# Ndufb7, NADH dehydrogenase [ubiquinone] 1 beta subcomplex subunit 7 in Rattus norvegicus [D3ZLT1]

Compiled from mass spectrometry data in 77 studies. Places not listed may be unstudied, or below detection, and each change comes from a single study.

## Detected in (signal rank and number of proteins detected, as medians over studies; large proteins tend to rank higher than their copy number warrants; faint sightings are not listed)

- left ventricle	rank 260 of 5400 (1 study)
- cerebral cortex	rank 250 of 3900 (1 study)
- heart left ventricle	rank 250 of 3300 (5 studies, 200 to 410)
- atrial cardiomyocytes	rank 340 of 4400 (1 study)
- cerebellar white matter	rank 360 of 4900 (1 study)
- heart	rank 300 of 3200 (10 studies, middle half 210 to 540)
- right ventricle	rank 420 of 5300 (1 study)
- kidney tubules	rank 510 of 5900 (1 study)
- cerebellum molecular layer	rank 490 of 5100 (1 study)
- right atrium	rank 580 of 5700 (1 study)
- left atrium	rank 610 of 5600 (1 study)
- glomerulus	rank 770 of 6200 (1 study)
- medial amygdala	rank 690 of 4500 (1 study)
- medial prefrontal cortex	rank 730 of 4500 (1 study)
- biotube graft	rank 450 of 1600 (1 study)
- neocortex	rank 720 of 3300 (1 study)
- plantaris muscle	rank 470 of 1100 (1 study)
- INS-1E cells	rank 1400 of 10000 (1 study)
- hippocampus	rank 930 of 4200 (10 studies, middle half 680 to 1400)
- skeletal muscle	rank 870 of 3400 (1 study)
- spinal cord	rank 1300 of 6700 (2 studies)
- liver	rank 1100 of 3900 (6 studies, 530 to 2300)
- primary hepatocytes	rank 810 of 2200 (1 study)
- kidney	rank 1400 of 6200 (4 studies, 910 to 1600)
- submandibular gland	rank 1300 of 4700 (1 study)
- cultured neuronal cells	rank 1700 of 6300 (1 study)
- cortical neurons	rank 1500 of 4700 (1 study)
- brain	rank 1300 of 3300 (5 studies, 940 to 1400)
- cardiomyocytes	rank 1400 of 4000 (3 studies, 850 to 3000)
- nucleus accumbens	rank 1700 of 5900 (2 studies, 820 to 2600)
- primitive heart tube	rank 1900 of 7100 (1 study)
- spermatocytes	rank 1600 of 4300 (1 study)
- frontal cortex	rank 1800 of 5800 (2 studies, 750 to 2900)
- bone marrow mesenchymal stromal cells	rank 2100 of 7300 (1 study)
- spinal dorsal horn	rank 1100 of 1700 (1 study)
- heart primordium	rank 2600 of 7200 (1 study)
- R28 cells	rank 2000 of 4200 (1 study)
- trigeminal ganglion	rank 2200 of 4800 (1 study)
- INS-1 cells	rank 2500 of 5000 (1 study)
- neurointermediate lobe of pituitary	rank 3100 of 7400 (2 studies, 2200 to 4000)
- prostate	rank 2300 of 3900 (1 study)
- thymus	rank 2300 of 3800 (1 study)
- spermatids	rank 2700 of 4200 (1 study)
- testis	rank 3500 of 5600 (1 study)

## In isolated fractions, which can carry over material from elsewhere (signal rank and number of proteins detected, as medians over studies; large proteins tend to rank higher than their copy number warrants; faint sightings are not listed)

- INS-1E cells, nucleus	rank 420 of 9300 (1 study)
- kidney, mitochondria	rank 170 of 810 (1 study)
- heart, mitochondria	rank 210 of 790 (1 study)
- L6 myoblasts, membranes	rank 680 of 6200 (1 study)
- liver, microsomes	rank 870 of 5400 (1 study)
- striatum, membranes	rank 610 of 2400 (1 study)
- INS-1E cells, membranes	rank 1300 of 9300 (1 study)
- hippocampus, synaptoneurosomes	rank 890 of 3800 (1 study)

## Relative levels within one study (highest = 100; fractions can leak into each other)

- skeletal muscle 100, kidney 50, testis 13, lung 9
- tumor cell spheroids 100, microvascular fragment spheroids 85
- fractions of INS-1E cells: nucleus 100, membranes 17, whole 15

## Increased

- iE-DAP with CDX vs iE-DAP alone [rat alveolar macrophage NR8383 cells]: 1.8x (n=4)

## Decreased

- angiotumoroid (tumor cells plus microvascular fragments) vs tumor cell spheroid [angiotumoroids of primary rat breast tumor cells co-cultured with adipose-derived microvascular fragments in low-attachment culture vs spheroids of primary rat breast tumor cells grown in low-attachment culture]: quantified only in Tumor spheroid (n=4)
- angiotumoroid (tumor cells plus microvascular fragments) vs microvascular fragment spheroid [angiotumoroids of primary rat breast tumor cells co-cultured with adipose-derived microvascular fragments in low-attachment culture vs spheroids of rat adipose-derived microvascular fragments grown in low-attachment culture]: quantified only in MVF spheroid (n=4)

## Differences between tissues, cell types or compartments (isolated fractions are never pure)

- brain vs liver [Rattus norvegicus]: 1.7x higher (n=3)
- cardiac fibroblasts vs cardiomyocytes [Rattus norvegicus]: 2.7x lower (n=3)
- defect callus with scaffold vs contralateral bone, diabetic rats, 21 days [femoral bone tissue of rats]: 1.7x higher (n=4)
- nucleus vs total lysate [Rattus norvegicus INS-1E cells]: 6.2x higher (n=3)
- tubules vs glomeruli, after ex vivo perifusion [Rattus norvegicus]: 2.2x higher (n=3)
- left atrium vs left ventricle [heart tissue of rats]: 4.1x lower (n=3)
- lung vs kidney [Rattus norvegicus]: 5.4x lower (n=4)
- leg muscle vs kidney [Rattus norvegicus]: 2.2x higher (n=4)
- testis vs kidney [Rattus norvegicus]: 3.4x lower (n=4)